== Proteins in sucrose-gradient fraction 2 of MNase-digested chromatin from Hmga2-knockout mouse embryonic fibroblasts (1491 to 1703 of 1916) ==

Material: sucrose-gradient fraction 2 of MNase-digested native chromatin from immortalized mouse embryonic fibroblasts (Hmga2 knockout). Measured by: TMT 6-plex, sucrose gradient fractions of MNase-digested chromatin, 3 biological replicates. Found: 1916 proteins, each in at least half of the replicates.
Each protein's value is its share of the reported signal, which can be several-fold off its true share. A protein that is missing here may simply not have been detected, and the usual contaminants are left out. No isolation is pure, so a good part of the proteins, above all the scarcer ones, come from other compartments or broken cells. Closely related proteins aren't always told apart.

Srp14 (Signal recognition particle 14 kDa protein): 33 ppm, annotated in: cytoplasm; Adrm1 (Proteasomal ubiquitin receptor ADRM1): 33 ppm, annotated in: cytoplasm and nucleus; Nop14 (Nucleolar protein 14): 33 ppm, annotated in: nucleus and nucleolus; Arb2a (Cotranscriptional regulator ARB2A): 33 ppm, annotated in: nucleus and cytoplasm; Jup (Junction plakoglobin): 33 ppm, annotated in: cell junction and adherens junction; Kif11 (Kinesin-like protein KIF11): 33 ppm, annotated in: cytoplasm and cytoskeleton; Pdap1 (28 kDa heat- and acid-stable phosphoprotein): 33 ppm; Nip7 (60S ribosome subunit biogenesis protein NIP7 homolog): 32 ppm, annotated in: nucleus and nucleolus; Emilin1 (EMILIN-1): 32 ppm, annotated in: secreted and extracellular space; Itpr3 (Inositol 1,4,5-trisphosphate-gated calcium channel ITPR3): 32 ppm, annotated in: endoplasmic reticulum and cytoplasmic vesicle; Kpna6 (Importin subunit alpha-7): 32 ppm, annotated in: cytoplasm; Sorcs2 (VPS10 domain-containing receptor SorCS2): 32 ppm, annotated in: cell membrane and cell projection; Gulp1 (PTB domain-containing engulfment adapter protein 1): 32 ppm, annotated in: cytoplasm; Pogz (Pogo transposable element with ZNF domain): 32 ppm, annotated in: nucleus and chromosome; Taf3 (Transcription initiation factor TFIID subunit 3): 32 ppm, annotated in: nucleus; Ndufs2 (NADH dehydrogenase [ubiquinone] iron-sulfur protein 2, mitochondrial): 32 ppm, annotated in: mitochondrion; Ncapg2 (Condensin-2 complex subunit G2): 31 ppm, annotated in: nucleus; Cript (Cysteine-rich PDZ-binding protein): 31 ppm, annotated in: cytoplasm and synapse; Cks1b (Cyclin-dependent kinases regulatory subunit 1): 31 ppm; Wdr37 (WD repeat-containing protein 37): 31 ppm, annotated in: cytoplasm and nucleus; Niban2 (Protein Niban 2): 31 ppm, annotated in: cytoplasm and cytosol; Picalm (Phosphatidylinositol-binding clathrin assembly protein): 31 ppm, annotated in: cell membrane and membrane.
Psmd4 (26S proteasome non-ATPase regulatory subunit 4): 31 ppm; Ddx49 (Probable ATP-dependent RNA helicase DDX49): 31 ppm, annotated in: nucleus and nucleolus; Exoc1 (Exocyst complex component 1): 31 ppm, annotated in: midbody and midbody ring; Vamp3 (Vesicle-associated membrane protein 3): 31 ppm, annotated in: early endosome membrane and recycling endosome membrane; Chmp1a (Charged multivesicular body protein 1a): 30 ppm, annotated in: cytoplasm and endosome membrane; Scamp3 (Secretory carrier-associated membrane protein 3): 30 ppm, annotated in: membrane; Utp14a (U3 small nucleolar RNA-associated protein 14 homolog A): 30 ppm, annotated in: nucleus and nucleolus; Rab34 (Ras-related protein Rab-34): 30 ppm, annotated in: cytoplasm and Golgi; Prkar1a (cAMP-dependent protein kinase type I-alpha regulatory subunit): 30 ppm, annotated in: cell membrane; Utp23 (rRNA-processing protein UTP23 homolog): 30 ppm, annotated in: nucleus and nucleolus; Diaph3 (Protein diaphanous homolog 3): 30 ppm, annotated in: cytoplasm and nucleus; Nol8 (Nucleolar protein 8): 29 ppm, annotated in: nucleus and nucleolus; Nup155 (Nuclear pore complex protein Nup155): 29 ppm, annotated in: nucleus and nuclear pore complex; Uxs1 (UDP-glucuronic acid decarboxylase 1): 29 ppm, annotated in: Golgi; Nkap (NF-kappa-B-activating protein): 29 ppm, annotated in: nucleus; Ubap2 (Ubiquitin-associated protein 2): 29 ppm, annotated in: nucleus and chromosome; Zmym2 (Zinc finger MYM-type protein 2): 29 ppm, annotated in: nucleus; Rbm42 (RNA-binding protein 42): 29 ppm, annotated in: nucleus and cytoplasm; Ylpm1 (YLP motif-containing protein 1): 29 ppm, annotated in: nucleus; Mcrs1 (Microspherule protein 1): 29 ppm, annotated in: nucleus and nucleolus; Stoml2 (Stomatin-like protein 2, mitochondrial): 29 ppm, annotated in: cell membrane and mitochondrion; Lsm4 (U6 snRNA-associated Sm-like protein LSm4): 28 ppm, annotated in: nucleus.
Tmed4 (Transmembrane emp24 domain-containing protein 4): 28 ppm, annotated in: endoplasmic reticulum; Cox7a2 (Cytochrome c oxidase subunit 7A2, mitochondrial): 28 ppm, annotated in: mitochondrion; Pccb (Propionyl-CoA carboxylase beta chain, mitochondrial): 28 ppm, annotated in: mitochondrion; Stom (Stomatin): 28 ppm, annotated in: cell membrane and cytoplasm; Baiap2 (BAR/IMD domain-containing adapter protein 2): 28 ppm, annotated in: cytoplasm and membrane; Atp6v1b2 (V-type proton ATPase subunit B, brain isoform): 28 ppm, annotated in: apical cell membrane and melanosome; Srp54 (Signal recognition particle subunit SRP54): 28 ppm, annotated in: nucleus and cytoplasm; Fbxw8 (F-box/WD repeat-containing protein 8): 28 ppm, annotated in: cytoplasm and perinuclear region; Cdv3 (Protein CDV3): 28 ppm, annotated in: cytoplasm; Ehd4 (EH domain-containing protein 4): 27 ppm, annotated in: early endosome membrane and recycling endosome membrane; Fat1 (FAT atypical cadherin 1): 27 ppm; Mogs (Mannosyl-oligosaccharide glucosidase): 27 ppm, annotated in: endoplasmic reticulum; Golim4 (Golgi integral membrane protein 4): 27 ppm, annotated in: Golgi and endosome membrane; Mau2 (MAU2 chromatid cohesion factor homolog): 27 ppm, annotated in: nucleus and nucleoplasm; Wdr12 (Ribosome biogenesis protein WDR12): 27 ppm, annotated in: nucleus and nucleolus; Atad1 (Outer mitochondrial transmembrane helix translocase): 27 ppm, annotated in: mitochondrion and peroxisome; Ndufv1 (NADH dehydrogenase [ubiquinone] flavoprotein 1, mitochondrial): 27 ppm, annotated in: mitochondrion; Cers2 (Ceramide synthase 2): 27 ppm, annotated in: endoplasmic reticulum; Fech (Ferrochelatase, mitochondrial): 27 ppm, annotated in: mitochondrion; Eif1a/Eif1ax (Eukaryotic translation initiation factor 1A): 27 ppm, annotated in: cytoplasm; Alkbh5 (RNA demethylase ALKBH5): 27 ppm, annotated in: nucleus; Naa10 (N-alpha-acetyltransferase 10): 27 ppm, annotated in: cytoplasm and nucleus.
Kif2a (Kinesin-like protein KIF2A): 26 ppm, annotated in: cytoplasm and cytoskeleton; Emg1 (Ribosomal RNA small subunit methyltransferase NEP1): 26 ppm, annotated in: nucleus and nucleolus; Acads (Short-chain specific acyl-CoA dehydrogenase, mitochondrial): 26 ppm, annotated in: mitochondrion; Nup107 (Nuclear pore complex protein Nup107): 26 ppm, annotated in: nucleus and nuclear pore complex; Eloc (Elongin-C): 26 ppm, annotated in: nucleus; Rab8a (Ras-related protein Rab-8A): 26 ppm, annotated in: cell membrane and Golgi; Exoc2 (Exocyst complex component 2): 26 ppm, annotated in: midbody and midbody ring; Gpc1 (Glypican-1): 26 ppm, annotated in: cell membrane and endosome; Fkbp7 (Peptidyl-prolyl cis-trans isomerase FKBP7): 26 ppm, annotated in: endoplasmic reticulum; Rfc5 (Replication factor C subunit 5): 26 ppm, annotated in: nucleus; Ikbip (Inhibitor of nuclear factor kappa-B kinase-interacting protein): 26 ppm, annotated in: endoplasmic reticulum; Runx2 (Runt-related transcription factor 2): 26 ppm, annotated in: nucleus and cytoplasm; Sec61a1/Sec61a2 (Protein transport protein Sec61 subunit alpha isoform 1): 26 ppm, annotated in: endoplasmic reticulum; Ccnt1 (Cyclin-T1): 26 ppm, annotated in: nucleus; Cdc26 (Anaphase-promoting complex subunit CDC26): 25 ppm, annotated in: nucleus; Ppp1cc (Serine/threonine-protein phosphatase PP1-gamma catalytic subunit): 25 ppm, annotated in: cytoplasm and nucleus; Nfic (Nuclear factor 1 C-type): 25 ppm, annotated in: nucleus; Arf1/Arf3/Arf2 (ADP-ribosylation factor 1): 25 ppm, annotated in: Golgi and synapse; Taf8 (Transcription initiation factor TFIID subunit 8): 25 ppm, annotated in: nucleus and cytoplasm; Brd2 (Bromodomain-containing protein 2): 25 ppm, annotated in: nucleus and chromosome; Sqstm1 (Sequestosome-1): 25 ppm, annotated in: cytoplasmic vesicle and autophagosome; Znf592 (Zinc finger protein 592): 25 ppm, annotated in: nucleus.
Mtf2 (Metal-response element-binding transcription factor 2): 25 ppm, annotated in: nucleus; Prdx4 (Peroxiredoxin-4): 25 ppm, annotated in: cytoplasm and endoplasmic reticulum; Decr1 (2,4-dienoyl-CoA reductase [(3E)-enoyl-CoA-producing], mitochondrial): 25 ppm, annotated in: mitochondrion; Gorasp2 (Golgi reassembly-stacking protein 2): 25 ppm, annotated in: Golgi and endoplasmic reticulum; Mcts1 (Malignant T-cell-amplified sequence 1): 24 ppm, annotated in: cytoplasm; Pcyox1 (Prenylcysteine oxidase 1): 24 ppm, annotated in: lysosome; Cd47 (Leukocyte surface antigen CD47): 24 ppm, annotated in: cell membrane; Capns1 (Calpain small subunit 1): 24 ppm, annotated in: cytoplasm and cell membrane; Aff4 (AF4/FMR2 family member 4): 24 ppm, annotated in: nucleus and chromosome; Paxbp1 (PAX3- and PAX7-binding protein 1): 24 ppm, annotated in: nucleus; Phc2 (Polyhomeotic-like protein 2): 24 ppm, annotated in: nucleus; Ppic (Peptidyl-prolyl cis-trans isomerase C): 24 ppm, annotated in: cytoplasm; Flot1 (Flotillin-1): 24 ppm, annotated in: cell membrane and endosome; Lamtor1 (Ragulator complex protein LAMTOR1): 24 ppm, annotated in: lysosome and late endosome membrane; Ep300 (Histone acetyltransferase p300): 24 ppm, annotated in: cytoplasm and nucleus; Slc7a1 (High affinity cationic amino acid transporter 1): 23 ppm, annotated in: cell membrane; Pqbp1 (Polyglutamine-binding protein 1): 23 ppm, annotated in: nucleus and cytoplasmic granule; Ndufs6 (NADH dehydrogenase [ubiquinone] iron-sulfur protein 6, mitochondrial): 23 ppm, annotated in: mitochondrion; Cnot11 (CCR4-NOT transcription complex subunit 11): 23 ppm, annotated in: cytoplasm and nucleus; Cpne1 (Copine-1): 23 ppm, annotated in: nucleus and cytoplasm; Pttg1ip (Pituitary tumor-transforming gene 1 protein-interacting protein): 23 ppm, annotated in: cell membrane and cytoplasm; Mgat2 (Alpha-1,6-mannosyl-glycoprotein 2-beta-N-acetylglucosaminyltransferase): 23 ppm, annotated in: Golgi.
Tanc1 (Protein TANC1): 23 ppm, annotated in: postsynaptic density; Hs2st1 (Heparan sulfate 2-O-sulfotransferase 1): 23 ppm, annotated in: Golgi; Rbm45 (RNA-binding protein 45): 23 ppm, annotated in: cytoplasm and nucleus; Scarb2 (Lysosome membrane protein 2): 23 ppm, annotated in: lysosome; Pwp2 (Periodic tryptophan protein 2 homolog): 23 ppm, annotated in: nucleus and nucleolus; Cast (Calpastatin): 22 ppm; Washc4 (WASH complex subunit 4): 22 ppm, annotated in: early endosome; Morc3 (MORC family CW-type zinc finger protein 3): 22 ppm, annotated in: nucleus and nucleoplasm; Nme2/Nme1 (Nucleoside diphosphate kinase B): 22 ppm, annotated in: cytoplasm and cell projection; Ltbp1 (Latent-transforming growth factor beta-binding protein 1): 22 ppm, annotated in: secreted and extracellular space; Epb41l3 (Band 4.1-like protein 3): 22 ppm, annotated in: cytoplasm and cytoskeleton; Maz (Myc-associated zinc finger protein): 22 ppm, annotated in: nucleus; Mad1l1 (Mitotic spindle assembly checkpoint protein MAD1): 22 ppm, annotated in: nucleus and chromosome; Hadh (Hydroxyacyl-coenzyme A dehydrogenase, mitochondrial): 22 ppm, annotated in: mitochondrion and nucleus; Plp2 (Proteolipid protein 2): 22 ppm, annotated in: membrane; Nemf (Ribosome quality control complex subunit NEMF): 22 ppm, annotated in: cytoplasm and cytosol; Lamtor3 (Ragulator complex protein LAMTOR3): 22 ppm, annotated in: late endosome membrane; Ndufv2 (NADH dehydrogenase [ubiquinone] flavoprotein 2, mitochondrial): 21 ppm, annotated in: mitochondrion; Cops3 (COP9 signalosome complex subunit 3): 21 ppm, annotated in: cytoplasm and nucleus; Eif3m (Eukaryotic translation initiation factor 3 subunit M): 21 ppm, annotated in: cytoplasm; Dnajc17 (DnaJ homolog subfamily C member 17): 21 ppm, annotated in: cytoplasm and nucleus; Rrm1 (Ribonucleoside-diphosphate reductase large subunit): 21 ppm, annotated in: cytoplasm.
Tcirg1 (V-type proton ATPase subunit a): 21 ppm; Cdk9 (Cyclin-dependent kinase 9): 21 ppm, annotated in: nucleus and cytoplasm; Pura (Transcriptional activator protein Pur-alpha): 21 ppm, annotated in: nucleus; Rab21 (Ras-related protein Rab-21): 21 ppm, annotated in: endoplasmic reticulum and Golgi; Dmxl1/Dmxl2 (DmX-like protein 1): 21 ppm; Atp6ap1 (V-type proton ATPase subunit S1): 21 ppm, annotated in: endoplasmic reticulum and cytoplasmic vesicle; Afg3l2/Afg3l1 (Mitochondrial inner membrane m-AAA protease component AFG3L2): 20 ppm, annotated in: mitochondrion; D8Ertd738e (Leydig cell tumor 10 kDa protein homolog): 20 ppm; Mif (Macrophage migration inhibitory factor): 20 ppm, annotated in: secreted and cytoplasm; Cwc25 (Pre-mRNA-splicing factor CWC25 homolog): 20 ppm, annotated in: nucleus; Slc25a12 (Electrogenic aspartate/glutamate antiporter SLC25A12, mitochondrial): 20 ppm, annotated in: mitochondrion; Emd (Emerin): 20 ppm, annotated in: nucleus; Nfib (Nuclear factor 1 B-type): 20 ppm, annotated in: nucleus; Gspt1/Gspt2 (Eukaryotic peptide chain release factor GTP-binding subunit ERF3A): 20 ppm; Loxl2 (Lysyl oxidase homolog 2): 20 ppm, annotated in: secreted and extracellular space; Bms1 (BMS1 homolog, ribosome assembly protein (Yeast)): 20 ppm; Fanca (Fanconi anemia group A protein homolog): 20 ppm, annotated in: nucleus and cytoplasm; Xrcc5 (X-ray repair cross-complementing protein 5): 20 ppm, annotated in: nucleus and nucleolus; Nelfb (Negative elongation factor B): 20 ppm, annotated in: nucleus; Sdf2 (Stromal cell-derived factor 2): 20 ppm, annotated in: secreted; Dag1 (Dystroglycan 1): 19 ppm, annotated in: secreted and extracellular space; Gtf2f1 (General transcription factor IIF subunit 1): 19 ppm, annotated in: nucleus.
Ranbp1 (Ran-specific GTPase-activating protein): 19 ppm; Echs1 (Enoyl-CoA hydratase, mitochondrial): 19 ppm, annotated in: mitochondrion; Kdm1b (Lysine-specific histone demethylase 1B): 19 ppm, annotated in: nucleus and chromosome; Pgrmc2 (Membrane-associated progesterone receptor component 2): 19 ppm, annotated in: membrane and nucleus; Fam32a (Protein FAM32A): 19 ppm, annotated in: nucleus; Lox (Protein-lysine 6-oxidase): 19 ppm, annotated in: secreted and extracellular space; Oat (Ornithine aminotransferase, mitochondrial): 19 ppm, annotated in: mitochondrion; Mtpap (Poly(A) RNA polymerase, mitochondrial): 19 ppm, annotated in: cytoplasm and mitochondrion; Fbn1 (Fibrillin-1): 19 ppm, annotated in: secreted and extracellular space; Rbm28 (RNA-binding protein 28): 19 ppm, annotated in: nucleus and nucleolus; Nedd1 (Protein NEDD1): 19 ppm, annotated in: cytoplasm and cytoskeleton; Vps29 (Vacuolar protein sorting-associated protein 29): 18 ppm, annotated in: cytoplasm and membrane; Ncoa5 (Nuclear receptor coactivator 5): 18 ppm, annotated in: nucleus; Isg15 (Ubiquitin-like protein ISG15): 18 ppm, annotated in: cytoplasm and secreted; Srgap1/Srgap3 (SLIT-ROBO Rho GTPase-activating protein 1): 18 ppm; Cers5 (Ceramide synthase 5): 18 ppm, annotated in: endoplasmic reticulum; Mprip (Myosin phosphatase Rho-interacting protein): 18 ppm, annotated in: cytoplasm and cytoskeleton; Adgrl2 (Adhesion G protein-coupled receptor L2): 18 ppm, annotated in: postsynaptic cell membrane; Poglut1 (Protein O-glucosyltransferase 1): 18 ppm, annotated in: endoplasmic reticulum; Mtch1 (Mitochondrial carrier homolog 1): 18 ppm, annotated in: mitochondrion; Tuba1b/Tuba4a (Tubulin alpha-1B chain): 18 ppm, annotated in: cytoplasm and cytoskeleton; Dnttip2 (Deoxynucleotidyltransferase terminal-interacting protein 2): 18 ppm, annotated in: nucleus and nucleolus.
Pop7 (Ribonuclease P protein subunit p20): 18 ppm, annotated in: nucleus and nucleolus; Ssbp3 (Single-stranded DNA-binding protein 3): 18 ppm, annotated in: nucleus; Usp15 (Ubiquitin carboxyl-terminal hydrolase 15): 18 ppm, annotated in: cytoplasm and nucleus; Slc16a1 (Monocarboxylate transporter 1): 18 ppm, annotated in: cell membrane and basolateral cell membrane; Kin (DNA/RNA-binding protein KIN17): 18 ppm, annotated in: nucleus and cytoplasm; Aldh3a2 (Aldehyde dehydrogenase family 3 member A2): 18 ppm, annotated in: membrane and microsome membrane; Bzw2 (eIF5-mimic protein 1): 18 ppm, annotated in: cytoplasm; Adam10 (Disintegrin and metalloproteinase domain-containing protein 10): 18 ppm, annotated in: cell membrane and Golgi; Sp3 (Transcription factor Sp3): 18 ppm, annotated in: nucleus and pml body; LRWD1 (Leucine-rich repeat and WD repeat-containing protein 1): 18 ppm, annotated in: nucleus and chromosome; Hectd4 (HECT domain E3 ubiquitin protein ligase 4): 17 ppm; Scamp1 (Secretory carrier-associated membrane protein 1): 17 ppm, annotated in: Golgi and recycling endosome membrane; Pigs (GPI-anchor transamidase component PIGS): 17 ppm, annotated in: endoplasmic reticulum; Dctn6 (Dynactin subunit 6): 17 ppm, annotated in: cytoplasm and cytoskeleton; Cactin (Splicing factor Cactin): 17 ppm, annotated in: nucleus and cytoplasm; Htra2 (Serine protease HTRA2, mitochondrial): 17 ppm, annotated in: mitochondrion; Slc25a11 (Mitochondrial 2-oxoglutarate/malate carrier protein): 17 ppm, annotated in: mitochondrion; Slc12a4 (Solute carrier family 12 member 6): 17 ppm; Emb (Embigin): 17 ppm, annotated in: cell membrane and synapse; Ywhab (14-3-3 protein beta/alpha): 17 ppm, annotated in: cytoplasm and melanosome; Prdm10 (PR domain zinc finger protein 10): 17 ppm, annotated in: nucleus; Plxna1 (Plexin-A1): 17 ppm, annotated in: cell membrane.
Gosr2 (Golgi SNAP receptor complex member 2): 17 ppm, annotated in: Golgi and endoplasmic reticulum; Itga6 (Integrin alpha-6): 17 ppm, annotated in: cell membrane; Prkcb/Prkca (Protein kinase C beta type): 17 ppm, annotated in: cytoplasm and nucleus; Zfp644 (Zinc finger protein 644): 16 ppm; Ddah2 (Putative hydrolase DDAH2): 16 ppm, annotated in: cytoplasm and mitochondrion; Ralgapa1 (Ral GTPase-activating protein subunit alpha-1): 16 ppm, annotated in: cytoplasm and nucleus; Spats2 (Spermatogenesis-associated serine-rich protein 2): 16 ppm, annotated in: cytoplasm; Gnai3 (Guanine nucleotide-binding protein G(i) subunit alpha-3): 16 ppm, annotated in: cytoplasm and cell membrane; Tmem214 (Transmembrane protein 214): 16 ppm, annotated in: endoplasmic reticulum; Srp72 (Signal recognition particle subunit SRP72): 16 ppm; Dynlrb1 (Dynein light chain roadblock-type 1): 16 ppm, annotated in: cytoplasm and cytoskeleton; Nucb1 (Nucleobindin-1): 16 ppm, annotated in: Golgi and cytoplasm; Qki (KH domain-containing RNA-binding protein QKI): 16 ppm, annotated in: cytoplasm and nucleus; Lsm5 (U6 snRNA-associated Sm-like protein LSm5): 16 ppm, annotated in: nucleus; Rab31 (Ras-related protein Rab-31): 16 ppm, annotated in: early endosome and Golgi.